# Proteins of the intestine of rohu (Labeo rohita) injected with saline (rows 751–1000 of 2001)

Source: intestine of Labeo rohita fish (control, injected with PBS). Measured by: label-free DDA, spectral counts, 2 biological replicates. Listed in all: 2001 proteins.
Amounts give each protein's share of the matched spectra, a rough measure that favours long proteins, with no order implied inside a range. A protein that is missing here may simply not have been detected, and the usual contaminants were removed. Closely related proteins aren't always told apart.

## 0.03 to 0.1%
A0A498M382 (SLAM family member 7-like isoform X1); A0A498NGN3 (Large ribosomal subunit protein eL28); EIF3L (Eukaryotic translation initiation factor 3 subunit L); H4Q32_000042 (Kininogen-1); H4Q32_000217 (Structural maintenance of chromosomes protein 3); H4Q32_000307 (protein-tyrosine-phosphatase); H4Q32_001052 (NAD(P)H dehydrogenase [quinone] 1); H4Q32_001103 (Small ribosomal subunit protein uS10); H4Q32_001334 (Cytochrome b-c1 complex subunit Rieske, mitochondrial); H4Q32_002189 (Neutral alpha-glucosidase AB); H4Q32_002365 (Delta-aminolevulinic acid dehydratase); H4Q32_002495 (Heterogeneous nuclear ribonucleoprotein U-like protein 1); H4Q32_002943 (ATP synthase subunit g); H4Q32_002953 (Coatomer subunit delta); H4Q32_003269 (mitogen-activated protein kinase); H4Q32_004144 (Carbonic anhydrase); H4Q32_004745 (Phosphoglycerate mutase); H4Q32_005270 (Purine nucleoside phosphorylase); H4Q32_005527 (Ladderlectin); H4Q32_006264 (60S ribosomal protein L14); H4Q32_006931 (Drebrin-like protein).
H4Q32_006958 (Charged multivesicular body protein 4b); H4Q32_007188 (U5 small nuclear ribonucleoprotein 200 kDa helicase); H4Q32_007278 (aminomethyltransferase); H4Q32_007345 (Properdin); H4Q32_008561 (Arp2/3 complex 34 kDa subunit); H4Q32_009019 (Catechol O-methyltransferase domain-containing protein 1); H4Q32_009037 (Sideroflexin-1); H4Q32_009212 (Erlin-1); H4Q32_010203 (Small ribosomal subunit protein uS8); H4Q32_010288 (Enoyl reductase (ER) domain-containing protein); H4Q32_011822 (Obg-like ATPase 1); H4Q32_011922 (Nodal modulator 1); H4Q32_011961 (10-formyltetrahydrofolate dehydrogenase); H4Q32_012237 (CYRIA/CYRIB Rac1 binding domain-containing protein); H4Q32_012454 (Large ribosomal subunit protein P2); H4Q32_013842 (Synemin); H4Q32_013843 (IF rod domain-containing protein); H4Q32_015650 (Nicotinamide N-methyltransferase); H4Q32_016380 (Sidoreflexin); H4Q32_016520 (Protein phosphatase 1B); H4Q32_017152 (Electron transfer flavoprotein subunit beta).
H4Q32_017462 (Cell division control protein 42 homolog); H4Q32_018472 (Testin); H4Q32_018619 (Synembryn); H4Q32_019105 (Membrane-associated progesterone receptor component 1); H4Q32_020591 (J domain-containing protein); H4Q32_021120 (60S ribosomal protein L26); H4Q32_023407 (Host cell factor 1); ROHU_001266 (V-type proton ATPase subunit kidney isoform); ROHU_001792 (Pro convertase subtilisin kexin type 6 isoform X1); ROHU_003955 (Lupus La); ROHU_004595 (Small ribosomal subunit protein eS25); ROHU_004640 (14-3-3 gamma-B); ROHU_004664 (Cholesterol 24-hydroxylase); ROHU_005512 (Heterogeneous nuclear ribonucleo A0-like protein); ROHU_005675 (Galectin); ROHU_005699 (Ubiquitin carboxyl-terminal hydrolase 7); ROHU_005875 (26S proteasome non-ATPase regulatory subunit 1); ROHU_006305 (Cytochrome P450 2K1-like protein); ROHU_006490 (Cell division control protein 42 homolog); ROHU_006533 (Sorcin); ROHU_006830 (WD repeat-containing 1).
ROHU_007185 (small monomeric GTPase); ROHU_007228 (PDZ and LIM domain 5-like isoform X1); ROHU_007404 (Eukaryotic translation initiation factor 2 subunit 1); ROHU_008806 (superoxide dismutase); ROHU_010406 (Heterogeneous nuclear ribonucleo D-like protein); ROHU_011681 (Cystathionine gamma-lyase); ROHU_011870 (Dehydrogenase reductase SDR family member 13-like protein); ROHU_012058 (Glutaredoxin-3); ROHU_012152 (Four and a half LIM domains protein 1); ROHU_012453 (Laminin subunit alpha-2); ROHU_013238 (RuvB-like helicase); ROHU_013257 (Poly [ADP-ribose] polymerase); ROHU_013513 (Fascin); ROHU_014044 (F-actin-capping protein subunit alpha); ROHU_014108 (Programmed cell death protein 4); ROHU_015559 (Carboxylesterase notum2-like protein); ROHU_015986 (Hsc70-interacting); ROHU_016178 (Cyclin-dependent kinase 4 inhibitor D); ROHU_016428 (Calcium-binding 39-like protein); ROHU_016483 (Nucleolysin TIA-1-like isoform X1); ROHU_016791 (Glutathione S-transferase kappa).
ROHU_017565 (Complement factor H-like protein); ROHU_018143 (Large ribosomal subunit protein uL13); ROHU_018490 (EF-hand domain-containing D2); ROHU_018782 (S-formylglutathione hydrolase); ROHU_018900 (Ubiquitin-conjugating enzyme E2 D2); ROHU_018944 (Dehydrogenase reductase SDR family member 13-like protein); ROHU_019039 (glucuronosyltransferase); ROHU_019866 (Clathrin heavy chain); ROHU_020228 (60S ribosomal protein L18a); ROHU_020500 (Neural cell adhesion molecule 1-like isoform X7); ROHU_020623 (Leukocyte elastase inhibitor); ROHU_020870 (Phosphatidylinositol 4-kinase alpha); ROHU_021534 (2-oxoglutarate dehydrogenase complex component E1); ROHU_021652 (trypsin); ROHU_021979 (S-adenosylmethionine synthase); ROHU_022300 (Cytochrome P450 2J2-like protein); ROHU_024098 (Alpha-1,4 glucan phosphorylase); ROHU_024793 (Isovaleryl-CoA dehydrogenase, mitochondrial); ROHU_025336 (Lectin-like protein); ROHU_025598 (Beta-2-microglobulin); ROHU_025864 (Sorting nexin-6).
ROHU_026056 (Complement C4-like protein); ROHU_026230 (Succinyl-CoA:3-ketoacid-coenzyme A transferase); ROHU_026405 (Splicing factor 3B subunit 3); ROHU_026594 (Lamina-associated polypeptide 2-like isoform X3); ROHU_027034 (Vacuolar sorting-associated 35); ROHU_027119 (non-specific serine/threonine protein kinase); ROHU_028460 (Amine oxidase); ROHU_029124 (Collagen alpha-1(IV) chain); ROHU_029262 (LIM and SH3 domain 1-like protein); ROHU_029359 (Carboxylic ester hydrolase); ROHU_029804 (Enoyl-delta isomerase mitochondrial-like isoform X1); ROHU_030178 (Acetyl-coenzyme A synthetase); ROHU_030507 (POF1B-like isoform X2); ROHU_030728 (UDP-N-acetylhexosamine pyrophosphorylase 1); ROHU_031115 (Mitochondrial); ROHU_031331 (CDK5 regulatory subunit-associated 3); ROHU_031919 (glucuronosyltransferase); ROHU_033197 (Solute carrier family facilitated glucose transporter member 2); ROHU_033385 (Bridging integrator 2-like protein); ROHU_034320 (Isocitrate dehydrogenase); ROHU_035232 (Paladin).
ROHU_036217 (Coronin); ROHU_036768 (Septin); ROHU_036796 (Very long-chain specific acyl-CoA dehydrogenase, mitochondrial); ROHU_037367 (trypsin).

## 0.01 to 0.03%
A0A498LDS4 (Flightless-1-like protein); A0A498LH16 (Histone-like protein); APOA1BP (NAD(P)H-hydrate epimerase); EIF3K (Eukaryotic translation initiation factor 3 subunit K); H4Q32_000289 (Ubiquitin carboxyl-terminal hydrolase); H4Q32_000705 (Transposable element Tc1 transposase); H4Q32_002895 (Tubulin beta chain); H4Q32_003773 (Far upstream element-binding protein 2); H4Q32_004395 (Apolipoprotein M); H4Q32_004579 (Hydroxysteroid 11-beta-dehydrogenase 1-like protein); H4Q32_005058 (Signal peptidase complex subunit 3); H4Q32_005404 (Phosphoglucomutase-2); H4Q32_005477 (Clathrin light chain); H4Q32_006155 (Protein argonaute-2); H4Q32_006206 (Palmitoyl-protein thioesterase 1); H4Q32_006396 (AT-hook motif nuclear-localized protein 10); H4Q32_006720 (Choline dehydrogenase, mitochondrial); H4Q32_007438 (Vesicle-trafficking protein SEC22b-B); H4Q32_007705 (Dynein light chain).
H4Q32_008116 (Peroxisomal bifunctional enzyme); H4Q32_009752 (dynamin GTPase); H4Q32_009829 (Glucosidase 2 subunit beta); H4Q32_010471 (NADH dehydrogenase [ubiquinone] 1 beta subcomplex subunit 10); H4Q32_011258 (Cysteine-rich protein 1); H4Q32_011528 (1,2-dihydroxy-3-keto-5-methylthiopentene dioxygenase); H4Q32_011990 (Signal recognition particle subunit SRP68); H4Q32_012496 (Cytochrome c oxidase subunit 6C); H4Q32_012589 (Dynactin subunit 2); H4Q32_012966 (Heat shock cognate 71 kDa protein); H4Q32_013949 (Tubulin-folding cofactor B); H4Q32_014560 (Proteasome subunit alpha type); H4Q32_014674 (Serine/threonine protein phosphatase 2A regulatory subunit); H4Q32_015006 (Atypical kinase COQ8A, mitochondrial); H4Q32_015041 (Acid sphingomyelinase-like phosphodiesterase 3a); H4Q32_016392 (Na(+)/H(+) exchange regulatory cofactor NHE-RF); H4Q32_016564 (Vesicle-fusing ATPase); H4Q32_016587 (ubiquitinyl hydrolase 1); H4Q32_017701 (Valine--tRNA ligase).
H4Q32_018760 (Lamina-associated polypeptide 2, isoforms beta/delta/epsilon/gamma); H4Q32_019059 (High mobility group protein B3); H4Q32_019861 (Microtubule-associated protein); H4Q32_021088 (Catenin alpha-1); H4Q32_021756 (Microsomal glutathione S-transferase 1); H4Q32_022514 (14-3-3 protein gamma); H4Q32_023425 (Mitochondrial import inner membrane translocase subunit Tim17-A); H4Q32_023650 (Actin-related protein 2/3 complex subunit 4); H4Q32_030775 (Mitochondrial carnitine/acylcarnitine carrier protein); ROHU_000639 (tRNA selenocysteine-associated protein 1); ROHU_001263 (Heat shock 70 kDa protein 12A); ROHU_002635 (protein disulfide-isomerase); ROHU_003729 (Phosphoglucomutase-1); ROHU_003826 (Twinfilin-1); ROHU_003888 (Basigin isoform X1); ROHU_003908 (Complement C3-like protein); ROHU_004530 (Aspartate aminotransferase); ROHU_005927 (Adenylosuccinate lyase); ROHU_006765 (Histone-binding RBBP4).
ROHU_006931 (Histone H2A); ROHU_007685 (Calpain-1 catalytic subunit-like protein); ROHU_007703 (Calmodulin); ROHU_008137 (Aldehyde oxidase 1-like protein); ROHU_008569 (Mitochondrial 2-oxoglutarate/malate carrier protein); ROHU_008613 (Zinc finger neuro-d4); ROHU_009680 (Zinc finger BED domain-containing 4-like protein); ROHU_010541 (Nucleophosmin); ROHU_011061 (Collagen alpha-6(VI) chain-like protein); ROHU_012295 (Aminoacyl tRNA synthase complex-interacting multifunctional 2-like isoform X2); ROHU_012407 (14-3-3 zeta delta-like protein); ROHU_014102 (inorganic diphosphatase); ROHU_016415 (carbonyl reductase (NADPH)); ROHU_016555 (40S ribosomal protein S15); ROHU_016607 (Cellular nucleic acid-binding-like protein); ROHU_017463 (Histone H2A); ROHU_017584 (Acid ceramidase); ROHU_017647 (Smoothelin isoform X1); ROHU_018001 (Histone H1).
ROHU_018838 (PDZ and LIM domain 7 isoform X2); ROHU_019238 (Fatty acid binding 1); ROHU_019868 (Laminin subunit beta-2); ROHU_020077 (C2 domain-containing At1g53590-like protein); ROHU_020117 (Cytochrome c1, heme protein, mitochondrial); ROHU_020146 (Proteasome subunit alpha type); ROHU_020458 (exo-alpha-sialidase); ROHU_020556 (peptidylprolyl isomerase); ROHU_020657 (Multifunctional ADE2 isoform X2); ROHU_020875 (Transmembrane emp24 domain-containing 2 isoform X2); ROHU_020975 (3-hydroxyacyl-CoA dehydrogenase type-2); ROHU_023134 (ATP-dependent 6-phosphofructokinase); ROHU_023234 (Cold-inducible RNA-binding-like protein); ROHU_023802 (Olfactomedin-4-like protein); ROHU_023976 (Large ribosomal subunit protein uL29); ROHU_024037 (Triokinase/FMN cyclase); ROHU_024124 (15-oxoprostaglandin 13-reductase); ROHU_024770 (Cathepsin B); ROHU_025098 (Asparagine synthetase [glutamine-hydrolyzing]).
ROHU_025169 (Harmonin); ROHU_026250 (Small nuclear ribonucleoprotein Sm D3); ROHU_027036 (DnaJ-like protein); ROHU_027244 (Superoxide dismutase); ROHU_027340 (Proteasome subunit alpha type); ROHU_027968 (Forkhead box protein G1); ROHU_028009 (Carboxypeptidase); ROHU_028696 (Signal recognition particle receptor subunit beta); ROHU_029282 (Signal transducer and activator of transcription); ROHU_029472 (glutamine--fructose-6-phosphate transaminase (isomerizing)); ROHU_029516 (Saxitoxin and tetrodotoxin-binding 1-like protein); ROHU_029797 (D-beta-hydroxybutyrate mitochondrial-like protein); ROHU_030030 (asparaginase); ROHU_030116 (Major facilitator superfamily domain-containing 8 isoform X1); ROHU_030247 (trypsin); ROHU_030312 (Guanine nucleotide-binding protein G(i) subunit alpha-1); ROHU_030949 (Transport Sec24C-like isoform X2); ROHU_033011 (ferroxidase); ROHU_033381 (Integrin alpha-5-like protein).
ROHU_034209 (Thioredoxin domain-containing protein 17); ROHU_034372 (Putative protein-lysine deacylase ABHD14B); ROHU_035537 (Band 2 isoform X3); ROHU_035667 (Non-selective voltage-gated ion channel VDAC1); ROHU_036382 (Sorbin and SH3 domain-containing 1-like isoform X1); RTCB (RNA-splicing ligase RtcB homolog).